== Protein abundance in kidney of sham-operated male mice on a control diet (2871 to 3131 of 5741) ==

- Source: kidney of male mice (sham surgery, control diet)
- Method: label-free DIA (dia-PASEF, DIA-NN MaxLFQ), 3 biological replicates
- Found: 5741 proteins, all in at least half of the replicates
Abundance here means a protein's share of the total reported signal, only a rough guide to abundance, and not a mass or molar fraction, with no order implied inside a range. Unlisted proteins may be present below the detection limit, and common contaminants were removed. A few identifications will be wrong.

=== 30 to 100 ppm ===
- Aars2, Alanine--tRNA ligase, mitochondrial
- Abca3, Phospholipid-transporting ATPase ABCA3
- Abcf3, ATP-binding cassette sub-family F member 3
- Abhd12, Lysophosphatidylserine lipase ABHD12
- Abhd4, (Lyso)-N-acylphosphatidylethanolamine lipase
- Abhd6, Monoacylglycerol lipase ABHD6
- Adgrf5, Adhesion G protein-coupled receptor F5
- Adpgk, ADP-dependent glucokinase
- Afmid, Kynurenine formamidase
- Agpat2, 1-acyl-sn-glycerol-3-phosphate acyltransferase beta
- Aifm2, Ferroptosis suppressor protein 1
- Akap12, A-kinase anchor protein 12
- Akap9, A-kinase anchor protein 9
- Arhgap10, Rho GTPase-activating protein 10
- Arhgef1, Rho guanine nucleotide exchange factor 1
- Armc10, Armadillo repeat-containing protein 10
- Asah2, Neutral ceramidase
- Atp2c1, Calcium-transporting ATPase type 2C member 1
- Atpaf1, ATP synthase mitochondrial F1 complex assembly factor 1
- Bak1, Bcl-2 homologous antagonist/killer
- Bpnt2, Golgi-resident adenosine 3',5'-bisphosphate 3'-phosphatase
- Brk1, Protein BRICK1
- C4b, Complement C4-B
- Card19, Caspase recruitment domain-containing protein 19
- Carm1, Histone-arginine methyltransferase CARM1
- Ccdc6, Coiled-coil domain-containing protein 6
- Cd74, H-2 class II histocompatibility antigen gamma chain
- Cdc42bpb, Serine/threonine-protein kinase MRCK beta
- Cdk18, Cyclin-dependent kinase 18
- Cdk9, Cyclin-dependent kinase 9
- Celf2, CUGBP Elav-like family member 2
- Cert1, Ceramide transfer protein
- Chmp4b, Charged multivesicular body protein 4b
- Ckap4, Cytoskeleton-associated protein 4
- Ckap5, Cytoskeleton-associated protein 5
- Clcc1, Chloride channel CLIC-like protein 1
- Cmtr1, Cap-specific mRNA (nucleoside-2'-O-)-methyltransferase 1
- Cog1, Conserved oligomeric Golgi complex subunit 1
- Commd1, COMM domain-containing protein 1
- Commd5, COMM domain-containing protein 5
- Commd9, COMM domain-containing protein 9
- Coq8b, Atypical kinase COQ8B, mitochondrial
- Cpsf3, Cleavage and polyadenylation specificity factor subunit 3
- Cpsf6, Cleavage and polyadenylation specificity factor subunit 6
- Cstf2, Cleavage stimulation factor subunit 2
- Ctcf, Transcriptional repressor CTCF
- Ctr9, RNA polymerase-associated protein CTR9 homolog
- Cux1, Protein CASP
- Cybc1, Cytochrome b-245 chaperone 1
- Cyp2a5, Cytochrome P450 2A5
- Cyp2d26, Cytochrome P450 2D26
- Cyp4a12a, Cytochrome P450 4A12A
- Dctn6, Dynactin subunit 6
- Ddo, D-aspartate oxidase
- Dhcr24, Delta(24)-sterol reductase
- Dhx29, ATP-dependent RNA helicase DHX29
- Diablo, Diablo IAP-binding mitochondrial protein
- Dip2b, Disco-interacting protein 2 homolog B
- Dkc1, H/ACA ribonucleoprotein complex subunit DKC1
- Dock9, Dedicator of cytokinesis protein 9
- Dram2, DNA damage-regulated autophagy modulator protein 2
- Dtnb, Dystrobrevin beta
- Ecpas, Proteasome adapter and scaffold protein ECM29
- Egfr, Epidermal growth factor receptor
- Eif2b2, Translation initiation factor eIF2B subunit beta
- Eif2b4, Translation initiation factor eIF2B subunit delta
- Eif3m, Eukaryotic translation initiation factor 3 subunit M
- Emb, Embigin
- Erbin, Erbin
- Erc1, ELKS/Rab6-interacting/CAST family member 1
- Ero1a, ERO1-like protein alpha
- Eva1a, Protein eva-1 homolog A
- Exoc6, Exocyst complex component 6
- Fam20b, Glycosaminoglycan xylosylkinase
- Fastkd2, FAST kinase domain-containing protein 2, mitochondrial
- Fermt1, Fermitin family homolog 1
- Fkbp15, FK506-binding protein 15
- Fkbp9, Peptidyl-prolyl cis-trans isomerase FKBP9
- Fnbp1, Formin-binding protein 1
- Fnta, Protein farnesyltransferase/geranylgeranyltransferase type-1 subunit alpha
- Frmd8, FERM domain-containing protein 8
- Galt, Galactose-1-phosphate uridylyltransferase
- Gatb, Glutamyl-tRNA(Gln) amidotransferase subunit B, mitochondrial
- Gigyf1, GRB10-interacting GYF protein 1
- Gnb4, Guanine nucleotide-binding protein subunit beta-4
- Gnl1, Guanine nucleotide-binding protein-like 1
- Golga4, Golgin subfamily A member 4
- Golph3, Golgi phosphoprotein 3
- Gpaa1, GPI-anchor transamidase component GPAA1
- Gpam, Glycerol-3-phosphate acyltransferase 1, mitochondrial
- Gpr107, Protein GPR107
- Grsf1, G-rich sequence factor 1
- Gyg1, Glycogenin-1
- Habp4, Intracellular hyaluronan-binding protein 4
- Hcfc1, Host cell factor 1
- Herc4, Probable E3 ubiquitin-protein ligase HERC4
- Hexim1, Protein HEXIM1
- Hgsnat, Heparan-alpha-glucosaminide N-acetyltransferase
- Hikeshi, Protein Hikeshi
- Hmgn5, High mobility group nucleosome-binding domain-containing protein 5
- Hmox1, Heme oxygenase 1
- Hook3, Protein Hook homolog 3
- Icam2, Intercellular adhesion molecule 2
- Ifit3, Interferon-induced protein with tetratricopeptide repeats 3
- Ig, Ig gamma-3 chain C region
- Ilvbl, 2-hydroxyacyl-CoA lyase 2
- Inf2, Inverted formin-2
- Inpp5b, Type II inositol 1,4,5-trisphosphate 5-phosphatase
- Inpp5f, Phosphatidylinositide phosphatase SAC2
- Insr, Insulin receptor
- Isca1, Iron-sulfur cluster assembly 1 homolog, mitochondrial
- Itsn2, Intersectin-2
- Kif3b, Kinesin-like protein KIF3B
- Klc2, Kinesin light chain 2
- Lama1, Laminin subunit alpha-1
- Larp1, La-related protein 1
- Lifr, Leukemia inhibitory factor receptor
- Lrrc40, Leucine-rich repeat-containing protein 40
- Lsm7, U6 snRNA-associated Sm-like protein LSm7
- Lyrm2, LYR motif-containing protein 2
- Man1a1, Mannosyl-oligosaccharide 1,2-alpha-mannosidase IA
- Maob, Amine oxidase [flavin-containing] B
- Map2, Microtubule-associated protein 2
- Mcam, Cell surface glycoprotein MUC18
- Mia3, Transport and Golgi organization protein 1 homolog
- Mindy3, Ubiquitin carboxyl-terminal hydrolase MINDY-3
- Mink1, Misshapen-like kinase 1
- Mocs1, Molybdenum cofactor biosynthesis protein 1
- Mrpl1, Large ribosomal subunit protein uL1m
- Mrpl19, Large ribosomal subunit protein bL19m
- Mrps18c, Small ribosomal subunit protein bS18m
- Mrps24, Small ribosomal subunit protein uS3m
- Mtif2, Translation initiation factor IF-2, mitochondrial
- Myadm, Myeloid-associated differentiation marker
- Nck1, SH2/SH3 adapter protein Nck1
- Ndufaf5, Arginine-hydroxylase NDUFAF5, mitochondrial
- Nebl, LIM zinc-binding domain-containing Nebulette
- Nedd4l, E3 ubiquitin-protein ligase NEDD4-like
- Nes, Nestin
- Nfic, Nuclear factor 1 C-type
- Nhsl2, NHS-like protein 2
- Niban1, Protein Niban 1
- Nmral1, NmrA-like family domain-containing protein 1
- Nudt6, Nucleoside diphosphate-linked moiety X motif 6
- Nup133, Nuclear pore complex protein Nup133
- Nup155, Nuclear pore complex protein Nup155
- Nup35, Nucleoporin NUP35
- Nup43, Nucleoporin Nup43
- Oard1, ADP-ribose glycohydrolase OARD1
- Ogn, Mimecan
- Osbpl9, Oxysterol-binding protein-related protein 9
- Otulin, Ubiquitin thioesterase otulin
- P2rx4, P2X purinoceptor 4
- P3h2, Prolyl 3-hydroxylase 2
- Pbdc1, Protein PBDC1
- Pdlim1, PDZ and LIM domain protein 1
- Pdpr, Pyruvate dehydrogenase phosphatase regulatory subunit, mitochondrial
- Pf4, Platelet factor 4
- Pfdn5, Prefoldin subunit 5
- Pgghg, Protein-glucosylgalactosylhydroxylysine glucosidase
- Pik3c2a, Phosphatidylinositol 4-phosphate 3-kinase C2 domain-containing subunit alpha
- Pin4, Peptidyl-prolyl cis-trans isomerase NIMA-interacting 4
- Plekhf2, Pleckstrin homology domain-containing family F member 2
- Pml, Protein PML
- Poglut1, Protein O-glucosyltransferase 1
- Poldip3, Polymerase delta-interacting protein 3
- Polr2c, DNA-directed RNA polymerase II subunit RPB3
- Pon2, Serum paraoxonase/arylesterase 2
- Pon3, Serum paraoxonase/lactonase 3
- Ppcdc, Phosphopantothenoylcysteine decarboxylase
- Ppp1r1a, Protein phosphatase 1 regulatory subunit 1A
- Ppp1r8, Nuclear inhibitor of protein phosphatase 1
- Ppp1r9b, Neurabin-2
- Ppp2r2a, Serine/threonine-protein phosphatase 2A 55 kDa regulatory subunit B alpha isoform
- Ppp3ca, Protein phosphatase 3 catalytic subunit alpha
- Ppp6c, Serine/threonine-protein phosphatase 6 catalytic subunit
- Prkra, Interferon-inducible double-stranded RNA-dependent protein kinase activator A
- Prpf31, U4/U6 small nuclear ribonucleoprotein Prp31
- Prpf6, Pre-mRNA-processing factor 6
- Prps2, Ribose-phosphate pyrophosphokinase 2
- Prrc2c, Protein PRRC2C
- Psmb3, Proteasome subunit beta type-3
- Psph, Phosphoserine phosphatase
- Pum2, Pumilio homolog 2
- Rab24, Ras-related protein Rab-24
- Rab3gap1, Rab3 GTPase-activating protein catalytic subunit
- Rabgap1, Rab GTPase-activating protein 1
- Rbm19, Probable RNA-binding protein 19
- Rdh11, Retinol dehydrogenase 11
- Rela, Transcription factor p65
- Rnf213, E3 ubiquitin-protein ligase RNF213
- Rnps1, RNA-binding protein with serine-rich domain 1
- Rock1, Rho-associated protein kinase 1
- Rpl38, Large ribosomal subunit protein eL38
- Saraf, Store-operated calcium entry-associated regulatory factor
- Sart1, U4/U6.U5 tri-snRNP-associated protein 1
- Septin8, Septin-8
- Serping1, Plasma protease C1 inhibitor
- Slc17a5, Sialin
- Slc25a23, Mitochondrial adenyl nucleotide antiporter SLC25A23
- Slc29a3, Equilibrative nucleoside transporter 3
- Slc4a2, Anion exchange protein 2
- Slco3a1, Solute carrier organic anion transporter family member 3A1
- Slk, STE20-like serine/threonine-protein kinase
- Smim12, Small integral membrane protein 12
- Sntb1, Beta-1-syntrophin
- Specc1l, Cytospin-A
- Srxn1, Sulfiredoxin-1
- Ssbp1, Single-stranded DNA-binding protein, mitochondrial
- Stat3, Signal transducer and activator of transcription 3
- Stom, Stomatin
- Strbp, Spermatid perinuclear RNA-binding protein
- Strip1, Striatin-interacting protein 1
- Stub1, E3 ubiquitin-protein ligase CHIP
- Tapbpl, Tapasin-related protein
- Tax1bp1, Tax1-binding protein 1 homolog
- Tbc1d9b, TBC1 domain family member 9B
- Tbck, TBC domain-containing protein kinase-like protein
- Tbl1x, F-box-like/WD repeat-containing protein TBL1X
- Tcn2, Transcobalamin-2
- Tefm, Transcription elongation factor, mitochondrial
- Tfb1m, Dimethyladenosine transferase 1, mitochondrial
- Thoc2, THO complex subunit 2
- Timm8b, Mitochondrial import inner membrane translocase subunit Tim8 B
- Tjp2, Tight junction protein 2
- Tle3, Transducin-like enhancer protein 3
- Tm9sf1, Transmembrane 9 superfamily member 1
- Tmem120a, Transmembrane protein 120A
- Tmem135, Transmembrane protein 135
- Tmem229a, Transmembrane protein 229A
- Tmf1, TATA element modulatory factor
- Tnc, Tenascin
- Tomm34, Mitochondrial import receptor subunit TOM34
- Trappc11, Trafficking protein particle complex subunit 11
- Trmt2a, tRNA (uracil-5-)-methyltransferase homolog A
- Trpv4, Transient receptor potential cation channel subfamily V member 4
- Ttc19, Tetratricopeptide repeat protein 19, mitochondrial
- Txnrd3, Thioredoxin reductase 3
- U2af1, Splicing factor U2AF 35 kDa subunit
- Uba3, NEDD8-activating enzyme E1 catalytic subunit
- Ube2g1, Ubiquitin-conjugating enzyme E2 G1
- Ube2i, SUMO-conjugating enzyme UBC9
- Ubr3, E3 ubiquitin-protein ligase UBR3
- Ufsp2, Ufm1-specific protease 2
- Ugt1a6, UDP-glucuronosyltransferase 1A6
- Upb1, Beta-ureidopropionase
- Uqcc3, Ubiquinol-cytochrome-c reductase complex assembly factor 3
- Usp15, Ubiquitin carboxyl-terminal hydrolase 15
- Usp4, Ubiquitin carboxyl-terminal hydrolase 4
- Utp20, Small subunit processome component 20 homolog
- Vasp, Vasodilator-stimulated phosphoprotein
- Vkorc1l1, Vitamin K epoxide reductase complex subunit 1-like protein 1
- Vps11, Vacuolar protein sorting-associated protein 11 homolog
- Wbp2, WW domain-binding protein 2
- Wdr72, WD repeat-containing protein 72
- Wdr82, WD repeat-containing protein 82
- Xpnpep2, Xaa-Pro aminopeptidase 2
- Znf22, Zinc finger protein 22
- Znf326, DBIRD complex subunit ZNF326
- Znrd2, Protein ZNRD2
- Zzef1, Zinc finger ZZ-type and EF-hand domain-containing protein 1